PSY2 Serine/threonine-protein phosphatase 4 regulatory subunit 3 in Saccharomyces cerevisiae

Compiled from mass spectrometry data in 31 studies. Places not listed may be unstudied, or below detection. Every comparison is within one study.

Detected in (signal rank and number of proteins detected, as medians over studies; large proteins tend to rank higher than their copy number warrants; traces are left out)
* cultured cells: no. 2200 of 3800 (25 studies, middle half 1900 to 2600)

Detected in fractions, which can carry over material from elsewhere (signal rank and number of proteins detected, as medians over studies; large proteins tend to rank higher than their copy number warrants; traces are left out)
* cultured cells, chromatin: no. 730 of 4600 (1 study)

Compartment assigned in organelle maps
* nucleus: yeast cells

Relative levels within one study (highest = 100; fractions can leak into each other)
* fractions of cultured cells: cytosol 100, 1,000 g pellet 9, 6,000 g pellet 4, 12,000 g pellet 3, down to 24,000 g pellet 3

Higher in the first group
* Saccharomyces cerevisiae anchor-away strain cells; Hsf1 depletion with Msn2/Msn4 deletion vs control strain, at 37 °C for 30 min: 3.1× (n=3)
* Saccharomyces cerevisiae cells; 2 h recovery vs YPE growth, wild type: 1.6× (n=3)

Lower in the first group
* wild-type Saccharomyces cerevisiae cells grown in SCD medium; tunicamycin (4 h) vs untreated: 5.7× (n=4)
* Saccharomyces cerevisiae cells; 42 °C for 60 min vs 25 °C, Hsf1-depleted Msn2/4-deleted cells: quantified only in Mutant soluble 25C (n=3)
* whole-cell homogenate of Saccharomyces cerevisiae (strain SSY122) cells grown in SCD medium; 2 ug/ml tunicamycin (3 h) vs untreated: 5.5× (n=3)

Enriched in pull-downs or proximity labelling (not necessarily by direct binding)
* anti-GFP pull-downs from Saccharomyces cerevisiae cells expressing GFP or GFP-Sgt1; GFP-Sgt1 pull-down vs GFP alone, at 30 °C: 2.5× (n=4)
* anti-GFP pull-downs from Saccharomyces cerevisiae cells expressing GFP or GFP-Sgt1; GFP-Sgt1 pull-down vs GFP alone, after heat shock at 42 °C for 30 min: 2.4× (n=4)
* pull-downs from Saccharomyces cerevisiae cell lysates; microcystin-LR beads (rapamycin-treated cells) vs empty beads: 150× (n=3)
* pull-downs from Saccharomyces cerevisiae cell lysates; microcystin-LR beads (exponentially growing cells) vs empty beads: 180× (n=3)
* pull-downs with peptide-coupled SulfoLink beads from cytosolic fractions of Saccharomyces cerevisiae grown on glycerol medium; Tom6 wild-type trap-peptide pull-down vs cysteine-blocked control beads: 51× (n=3)
* pull-downs with peptide-coupled SulfoLink beads from cytosolic fractions of Saccharomyces cerevisiae grown on glycerol medium; Tom6 Pfa trap-peptide pull-down vs cysteine-blocked control beads: 54× (n=3)